# Caenorhabditis elegans CELE_F13G3.10 (Nascent polypeptide-associated complex subunit alpha-like UBA domain-containing protein) [G5ECC1]

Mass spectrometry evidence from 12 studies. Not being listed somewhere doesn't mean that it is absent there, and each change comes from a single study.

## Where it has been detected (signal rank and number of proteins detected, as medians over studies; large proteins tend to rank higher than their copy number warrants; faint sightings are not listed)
  whole body — #1600 of 5100 (3 studies, 1500 to 1800)
  whole animal — #1600 of 4300 (3 studies, 1500 to 3900)
  intestine — #1200 of 2100 (1 study)
  whole organism — #1700 of 4100 (4 studies, 850 to 2300)
  gonad — #1300 of 2500 (1 study)
  young adult — #2000 of 4900 (1 study)

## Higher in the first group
  whole adult C. elegans worms | daf-2(e1370) vs wild type, both at day 15 of adulthood | 2x (n=4)

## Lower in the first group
  whole adult Caenorhabditis elegans worms fed E. coli HT115 | adult day 12 vs adult day 2, both control RNAi | 1.7x (n=5)

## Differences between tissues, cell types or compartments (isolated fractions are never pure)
  Caenorhabditis elegans | gonad vs intestine | 3.2x higher (n=3)